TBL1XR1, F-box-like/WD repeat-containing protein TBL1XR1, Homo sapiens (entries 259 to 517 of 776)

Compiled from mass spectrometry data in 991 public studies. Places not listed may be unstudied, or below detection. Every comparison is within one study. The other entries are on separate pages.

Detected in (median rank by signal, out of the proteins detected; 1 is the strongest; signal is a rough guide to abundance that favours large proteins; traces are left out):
T24 cells: no. 1800 of 5700 (3 studies, 1400 to 2800)
lung adenocarcinoma cells: no. 2000 of 7100 (2 studies, 1000 to 3000)
iPSC-derived cardiac cells: no. 2000 of 6800 (1 study)
WPMY-1 cells: no. 1300 of 3100 (1 study)
OCI cells: no. 1300 of 2900 (1 study)
B-ALL cells: no. 1000 of 1800 (1 study)
subcutaneous adipose tissue: no. 1500 of 3900 (1 study)
OMM2.3 cells: no. 1400 of 3300 (1 study)
telencephalic organoids: no. 1900 of 5900 (1 study)
HMy2.C1R cells: no. 2100 of 7700 (1 study)
OKF6/TERT1 cells: no. 1600 of 4100 (1 study)
SeAx cells: no. 1400 of 3500 (1 study)
CFPAC-1 cells: no. 1100 of 2100 (1 study)
chronic lymphocytic leukemia cells: no. 1500 of 3800 (3 studies, 800 to 1800)
NCI-H838 cells: no. 1400 of 3100 (1 study)
KM12 cells: no. 1800 of 5500 (2 studies, 1700 to 2000)
T cells: no. 1600 of 4000 (5 studies, 1300 to 3400)
KGN cells: no. 1700 of 4600 (2 studies, 1600 to 1800)
NLF cells: no. 1500 of 3600 (1 study)
head and neck squamous cell carcinoma tumor: no. 2400 of 9200 (1 study)
EGI-1 cells: no. 1900 of 5800 (1 study)
RH36 cells: no. 1600 of 4300 (1 study)
UMRC-2 cells: no. 1200 of 2400 (1 study)
BT40 cells: no. 1700 of 4600 (1 study)
embryonic stem cells: no. 2100 of 7200 (5 studies, 1500 to 2400)
jejunal enteroids: no. 2000 of 6700 (1 study)
iPSC-derived astrocytes (Homo sapiens with JC polyomavirus): no. 2200 of 7600 (1 study)
SUIT-2 cells: no. 1100 of 2100 (1 study)
DKFZ-BT66 cells: no. 1900 of 5700 (1 study)
HD-MB03 cells: no. 1600 of 4300 (2 studies, 1400 to 1900)
U251 cells: no. 1800 of 5400 (3 studies, 1200 to 2400)
iPSC-derived cardiomyocytes: no. 1900 of 6000 (7 studies, 1300 to 3400)
dental pulp stem cells: no. 1600 of 4400 (1 study)
KURAMOCHI cells: no. 1800 of 5100 (1 study)
SW1463 cells: no. 2300 of 8600 (1 study)
A549 cells (Homo sapiens with Simian adenovirus Y25 with Severe acute respiratory syndrome coronavirus 2): no. 2000 of 6400 (1 study)
SK-N-SH cells (Homo sapiens with Severe acute respiratory syndrome coronavirus 2): no. 1700 of 4600 (1 study)
lung: no. 2100 of 7300 (4 studies, 1600 to 3100)
embryoid bodies: no. 2100 of 7200 (1 study)
HSC-6 cells: no. 1400 of 3200 (1 study)
MIA PaCa-2 cells: no. 1800 of 5200 (11 studies, middle half 1400 to 2000)
OV81.2 cells: no. 2100 of 7200 (1 study)
H4 cells: no. 1800 of 5100 (1 study)
OE19 cells: no. 1400 of 3200 (1 study)
Capan-2 cells: no. 1200 of 2400 (3 studies, 950 to 1900)
SUP-T1 cells: no. 1300 of 2700 (2 studies, 1300 to 1400)
frontal lobe: no. 1400 of 3000 (1 study)
iPS cells: no. 1600 of 3800 (4 studies, 1500 to 1700)
LN-229 cells: no. 1400 of 2900 (1 study)
HFFF-TERT fibroblasts (Homo sapiens with Human betaherpesvirus 5): no. 2300 of 7800 (1 study)
HGEK-16 gingival keratinocytes: no. 1400 of 3100 (1 study)
U2OS cells: no. 1900 of 5400 (13 studies, middle half 1800 to 2500)
COR-L24 cells: no. 2400 of 8500 (1 study)
valve interstitial cells: no. 2200 of 7600 (1 study)
IMR-32 cells: no. 1500 of 3200 (1 study)
Caco-2 cells: no. 1900 of 5200 (5 studies, 1700 to 3700)
SK-MEL-2 cells: no. 2100 of 6600 (1 study)
amniotic fluid cells: no. 1400 of 2700 (1 study)
retinal pigment epithelium: no. 2200 of 7100 (1 study)
RPE1 cells: no. 1800 of 4600 (3 studies, 1700 to 2500)
A375 cells: no. 2000 of 6000 (13 studies, middle half 1600 to 2300)
HCCLM3 cells: no. 2000 of 5800 (1 study)
peripheral blood leukocytes: no. 1700 of 4100 (1 study)
MCF7-TR cells: no. 1500 of 3100 (1 study)
HPAF-II cells: no. 1600 of 3800 (2 studies, 1500 to 1800)
glioblastoma stem cells: no. 1500 of 3400 (1 study)
MCF10A cells: no. 2000 of 5600 (9 studies, middle half 1500 to 2300)
SCC-25 cells: no. 1500 of 3300 (1 study)
AML blasts: no. 2000 of 5800 (2 studies, 1200 to 2800)
AC16 cells (Homo sapiens with Severe acute respiratory syndrome coronavirus 2): no. 1800 of 4400 (1 study)
A549 cells: no. 2100 of 6500 (20 studies, middle half 1900 to 2600)
induced pluripotent stem cells: no. 2300 of 7500 (16 studies, middle half 1700 to 2800)
BT-549 cells: no. 2000 of 5900 (4 studies, 1000 to 3000)
neurons: no. 2000 of 5800 (1 study)
22Rv1 cells: no. 1900 of 5200 (7 studies, 1100 to 3000)
Caco-2 cells (Homo sapiens with Severe acute respiratory syndrome coronavirus 2): no. 1900 of 5100 (4 studies, 1300 to 2400)
pancreatic duct-like organoids: no. 1900 of 5200 (2 studies)
lung microvascular endothelial cells: no. 1800 of 4600 (1 study)
JHOC-5 cells: no. 2200 of 6900 (2 studies, 1700 to 2700)
HEK293 cells: no. 2200 of 6800 (31 studies, middle half 1700 to 2800)
kidney organoids: no. 1700 of 3800 (2 studies, 1600 to 1800)
RPTEC/TERT1 cells: no. 1400 of 2700 (1 study)
Ishikawa cells: no. 2000 of 5400 (2 studies, 1700 to 2200)
liver sinusoidal endothelial cells: no. 2200 of 6800 (1 study)
143B cells: no. 1800 of 4500 (1 study)
HSMM-C3 cells: no. 1700 of 4100 (1 study)
SUIT-2.028 cells: no. 1100 of 1700 (1 study)
HGEK-16 gingival keratinocytes (Homo sapiens with Aggregatibacter aphrophilus): no. 1600 of 3300 (1 study)
OVSAHO cells: no. 1900 of 5000 (1 study)
A549 cells (Homo sapiens with Influenza A virus): no. 2300 of 7100 (4 studies, 2100 to 3000)
Hs 578T cells: no. 2100 of 5600 (2 studies, 1500 to 2600)
tonsil: no. 2000 of 5000 (1 study)
double-positive cells: no. 2100 of 5800 (1 study)
RC-K8 cells: no. 2400 of 7800 (1 study)
HPAC cells: no. 1400 of 2400 (3 studies, 1300 to 2000)
MCF-7 cells: no. 2000 of 5400 (23 studies, middle half 1600 to 2800)
BE(2)-C cells: no. 2100 of 5400 (2 studies, 1400 to 2700)
cerebral organoids: no. 2200 of 6100 (7 studies, 880 to 2700)
cartilage chondrocytes: no. 1600 of 3100 (1 study)
UM-UC-3 cells: no. 1800 of 4100 (2 studies, 1200 to 2400)
ovarian clear cell carcinoma cells: no. 2200 of 6100 (1 study)
SK-OV-3 cells: no. 1800 of 3900 (5 studies, 540 to 2600)
meibomian gland carcinoma cells: no. 1700 of 3800 (1 study)
Huh7 cells (Homo sapiens with Severe acute respiratory syndrome coronavirus 2): no. 2200 of 5900 (2 studies, 1500 to 2900)
HaCaT cells (Homo sapiens with Human alphaherpesvirus 1): no. 2200 of 5800 (1 study)
trophectoderm-like cells: no. 2600 of 8600 (1 study)
myotubes: no. 2000 of 4800 (1 study)
glioma stem cells: no. 2600 of 8500 (2 studies, 2300 to 3000)
IGROV1 cells: no. 2100 of 5200 (1 study)
iPSC-derived neuronal cells: no. 2500 of 7600 (1 study)
IMR-90 cells: no. 2500 of 7500 (1 study)
iPSC-derived microglia: no. 2400 of 6700 (2 studies, 1800 to 2900)
MDA-MB-231 cells: no. 2000 of 4800 (30 studies, middle half 1700 to 2100)
kidney tubular epithelial cells: no. 2800 of 9200 (1 study)
lymphoblastoid cells: no. 1700 of 3600 (2 studies, 1600 to 1900)
LGG275 astrocytoma cells: no. 2100 of 5300 (1 study)
cortical organoids: no. 2000 of 4900 (4 studies, 1500 to 3000)
Huh7 cells: no. 2500 of 7300 (10 studies, middle half 1700 to 2800)
A2780 cells: no. 2500 of 7300 (3 studies, 2000 to 3200)
OE33 cells: no. 2200 of 5500 (1 study)
NCH82 cells: no. 1500 of 2600 (1 study)
thyroid: no. 1300 of 1900 (1 study)
A549-ACE2 cells (Homo sapiens with Severe acute respiratory syndrome-related coronavirus): no. 2200 of 5700 (1 study)
transplanted colon organoids: no. 2000 of 4700 (1 study)
testis: no. 2200 of 5700 (1 study)
epidermis: no. 1500 of 2600 (1 study)
AGS cells: no. 2400 of 6400 (2 studies, 2300 to 2400)
colorectal cancer organoids: no. 2300 of 6200 (3 studies, 1300 to 2500)
HAP1 cells: no. 2500 of 7100 (8 studies, middle half 2200 to 3100)
lentoid bodies: no. 2800 of 8700 (1 study)
PEO1 cells: no. 2400 of 6300 (1 study)
endothelial cells: no. 2000 of 4300 (1 study)
DU145 cells: no. 2400 of 6200 (2 studies, 2000 to 2700)
iPSC-derived neural cells: no. 2700 of 8300 (1 study)
keratinocytes: no. 1900 of 4100 (4 studies, 1300 to 3400)
iPSC-derived midbrain progenitor cells: no. 2500 of 6700 (1 study)
hTERT-BJ-5ta fibroblasts: no. 1500 of 2300 (1 study)
fibroblasts (Homo sapiens with Murine respirovirus): no. 2600 of 7300 (1 study)
HEK293T cells: no. 2300 of 5800 (35 studies, middle half 1900 to 3300)
fibroblasts (Homo sapiens with human cytomegalovirus): no. 2500 of 6600 (1 study)
fibroblasts (Homo sapiens with Human betaherpesvirus 5): no. 2500 of 6900 (1 study)
HGEK-16 gingival keratinocytes (Homo sapiens with Aggregatibacter actinomycetemcomitans): no. 1800 of 3300 (1 study)
Hs 766T cells: no. 1500 of 2400 (2 studies, 1200 to 1800)
breast tumor: no. 2000 of 4400 (4 studies, 1600 to 2700)
H460 cells: no. 2500 of 6500 (1 study)
SK-MEL-239 cells: no. 2100 of 4700 (1 study)
T-REx-293 cells: no. 2600 of 7100 (2 studies, 2400 to 2800)
iPSC-derived neurons: no. 2300 of 5600 (4 studies, 1400 to 2800)
urinary bladder: no. 2100 of 4600 (1 study)
LS174T cells: no. 2100 of 4700 (2 studies, 1100 to 3100)
BeWo b30 cells: no. 2000 of 4000 (1 study)
midbrain organoids: no. 2400 of 6300 (1 study)
HEK293 Flp-In cells: no. 2800 of 8400 (1 study)
AMO-1 cells: no. 2200 of 5300 (1 study)
NCI-H292 cells: no. 2400 of 6000 (1 study)
organotypic epidermis: no. 2500 of 6700 (1 study)
HLE-B3 cells: no. 2100 of 4600 (1 study)
Huh7 cells (Homo sapiens with MERS coronavirus): no. 2600 of 6900 (1 study)
bone marrow mesenchymal progenitor cells: no. 1800 of 3500 (1 study)
iPSC-derived cardiomyocyte differentiation culture: no. 2100 of 4400 (1 study)
Huh7 xenograft tumor (Homo sapiens with Mus musculus): no. 2100 of 4400 (1 study)
LM2 cells: no. 2700 of 7400 (1 study)
A549 cells (Homo sapiens with Influenza B virus): no. 2300 of 5300 (1 study)
HPDE cells: no. 1600 of 2500 (1 study)
astrocytes: no. 2200 of 4800 (2 studies, 1700 to 2600)
Flp-In 293 cells: no. 2700 of 7700 (1 study)
differentiated neural progenitor cells: no. 2400 of 5900 (1 study)
ACH-3P cells: no. 1600 of 2600 (1 study)
cervical squamous cell carcinoma cells: no. 2500 of 6300 (1 study)
pluripotent stem cell-derived neurons: no. 2000 of 4100 (1 study)
C1R cells: no. 1500 of 2200 (1 study)
HFF-1 cells (Homo sapiens with Human betaherpesvirus 5): no. 2300 of 5100 (1 study)
CD4+ T cells: no. 2800 of 7700 (3 studies, 1700 to 3000)
conventional CD4+ T cells: no. 1700 of 3000 (1 study)
cortical plate: no. 1600 of 2600 (1 study)
NBL-S cells: no. 2000 of 3900 (1 study)
regulatory T cells: no. 1800 of 3100 (1 study)
hESC-derived organoids: no. 2700 of 7200 (1 study)
prostate cancer organoids: no. 2700 of 7100 (1 study)
ES-2 cells: no. 2200 of 4800 (1 study)
osteosarcoma cells: no. 2700 of 7100 (1 study)
coronary artery smooth muscle cells: no. 2000 of 3700 (2 studies, 1600 to 2400)
hepatic stellate cells: no. 2600 of 6400 (1 study)
anterior lens capsule: no. 2400 of 5500 (1 study)
HPNE cells: no. 2300 of 4900 (1 study)
HepG2 cells: no. 2600 of 6200 (19 studies, middle half 2200 to 3500)
endometrium: no. 2100 of 4000 (1 study)
dentate gyrus: no. 2300 of 4900 (1 study)
A549 cells (Homo sapiens with Severe acute respiratory syndrome coronavirus 2): no. 2200 of 4500 (3 studies, 1800 to 3100)
H9 embryonic stem cells: no. 2200 of 4600 (1 study)
foreskin fibroblasts: no. 2800 of 7200 (1 study)
trophectoderm stem cells: no. 1800 of 3000 (1 study)
Burkitt lymphoma tumor: no. 2300 of 4900 (1 study)
bladder cancer cell lines: no. 2300 of 4900 (1 study)
lung tumor: no. 2300 of 4700 (5 studies, 1100 to 2800)
internal thoracic artery endothelial cells: no. 1800 of 3000 (1 study)
HFFF-TERT fibroblasts (Homo sapiens with human cytomegalovirus): no. 2500 of 5800 (1 study)
MEG-01 cells: no. 2800 of 7300 (2 studies, 2200 to 3500)
SQ20B cells: no. 1900 of 3200 (1 study)
kidney: no. 1800 of 3000 (1 study)
Mast97 cells: no. 3100 of 8700 (1 study)
A1847 cells: no. 2200 of 4400 (1 study)
colon mucosa: no. 2200 of 4200 (3 studies, 1900 to 2200)
AC16 cells: no. 2700 of 6500 (2 studies, 2100 to 3300)
LNCaP cells: no. 2700 of 6400 (4 studies, 2000 to 4400)
induced neurons: no. 2900 of 7600 (3 studies, 2500 to 3900)
SW480 and SW620 cells: no. 2000 of 3700 (1 study)
NCI-H2030 cells: no. 2500 of 5600 (2 studies, 2300 to 2700)
bone marrow mesenchymal stromal cells: no. 2400 of 4800 (2 studies, 2100 to 2600)
A549-ACE2 cells: no. 2600 of 5700 (3 studies, 2100 to 4300)
colorectal tumor: no. 2200 of 4000 (5 studies, 1900 to 2300)
coronary artery endothelial cells: no. 2300 of 4700 (3 studies, 1500 to 2800)
colon: no. 2300 of 4600 (4 studies, 1900 to 2600)
cancer cell lines: no. 2800 of 6900 (2 studies, 2300 to 3400)
microglia: no. 2900 of 7200 (1 study)
A549-ACE2 cells (Homo sapiens with Severe acute respiratory syndrome coronavirus 2): no. 2600 of 5700 (3 studies, 2200 to 4300)
breast: no. 2800 of 6600 (2 studies, 1600 to 4000)
MAST109 cells: no. 3200 of 8700 (1 study)
CD8+ T cells: no. 1800 of 2800 (2 studies, 1700 to 1900)
monocyte-derived macrophages: no. 2600 of 5800 (5 studies, 1900 to 3700)
mesenchymal stem cells: no. 2900 of 7200 (2 studies, 1400 to 4400)
Hep3B2.1-7 cells: no. 2800 of 6600 (1 study)
choroid plexus organoids: no. 2800 of 6300 (1 study)
MelJuSo cells: no. 2500 of 5000 (2 studies, 2000 to 2900)
Patu-T cells: no. 1800 of 2800 (1 study)
tumor: no. 2700 of 6200 (1 study)
LX-2 cells: no. 3000 of 7300 (2 studies, 2600 to 3300)
skin fibroblasts: no. 2300 of 4400 (7 studies, 1200 to 4200)
H4 neuroglioma cells: no. 2000 of 3500 (1 study)
MFM223 and MDA-MB-231 cells: no. 2900 of 6900 (1 study)
stem cell-derived cardiomyocyte aggregates: no. 2200 of 4000 (1 study)
blood neutrophils: no. 2300 of 4200 (4 studies, 980 to 2400)
cardiac organoids: no. 2500 of 5000 (2 studies, 1600 to 3300)
dermal fibroblasts: no. 2700 of 5800 (6 studies, 1700 to 3200)
HFFF-TERT fibroblasts: no. 2900 of 6900 (2 studies)
monocytes (Homo sapiens with Zika virus): no. 1900 of 2800 (1 study)
neural stem cell spheroids: no. 1800 of 2600 (1 study)
liver spheroids: no. 2700 of 5900 (1 study)
brain microvascular endothelial cells: no. 2500 of 4900 (5 studies, 2200 to 3100)
skin organoid epidermis: no. 3000 of 7100 (1 study)
cerebellum: no. 2200 of 3800 (1 study)
giant cell tumor of bone cells: no. 3000 of 7000 (1 study)
hepatocytes: no. 2600 of 5200 (2 studies, 2500 to 2700)
monocytes: no. 2100 of 3400 (2 studies, 1800 to 2300)
bone marrow plasma cells: no. 2200 of 3900 (1 study)
KCNR cells: no. 3300 of 8700 (1 study)
Huh7 cells (Homo sapiens with SARS coronavirus): no. 2900 of 6500 (1 study)
293T cells: no. 3100 of 7600 (1 study)
CaOV3 cells: no. 2600 of 5000 (1 study)
THP-1 macrophages (Homo sapiens with Vaccinia virus): no. 3100 of 7200 (1 study)
ABC-1 cells: no. 2100 of 3300 (1 study)
MD55A3 cells: no. 3200 of 7700 (1 study)
colon organoids: no. 2100 of 3300 (3 studies, 1000 to 2100)
MRC-5 cells: no. 2500 of 4700 (2 studies, 2000 to 3000)
HFFF-TERT fibroblasts (Homo sapiens with Vaccinia virus): no. 3000 of 6900 (2 studies)
HUVEC-CS cells: no. 2800 of 5900 (1 study)
293T cells (Homo sapiens with Severe acute respiratory syndrome coronavirus 2): no. 3200 of 7600 (1 study)
esophagus: no. 2800 of 5900 (2 studies, 2600 to 3100)
macrophages: no. 2300 of 3900 (1 study)